## Sus scrofa RILPL1 (RILP-like protein 1)

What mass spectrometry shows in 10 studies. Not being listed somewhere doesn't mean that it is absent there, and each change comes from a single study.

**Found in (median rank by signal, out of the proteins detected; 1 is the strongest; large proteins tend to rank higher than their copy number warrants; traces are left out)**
left ventricle; rank 2200 of 5000 (1 study)
right ventricle; rank 2200 of 5000 (1 study)
heart left ventricle; rank 1900 of 3500 (1 study)
right atrium; rank 2500 of 5200 (1 study)
left atrium; rank 2600 of 5200 (1 study)
anterior pituitary cells; rank 3000 of 6400 (1 study)
endometrium; rank 3200 of 5100 (1 study)
longissimus dorsi muscle; rank 3200 of 5100 (1 study)
cerebral cortex; rank 3100 of 4600 (1 study)
lung; rank 3200 of 4600 (1 study)
pancreas; rank 4300 of 6900 (1 study)
pancreatic ductal organoids; rank 5400 of 8300 (1 study)

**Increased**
240 days vs 60 days of age, in backfat of Ningxiang barrow pigs: 1.3-fold (n=3)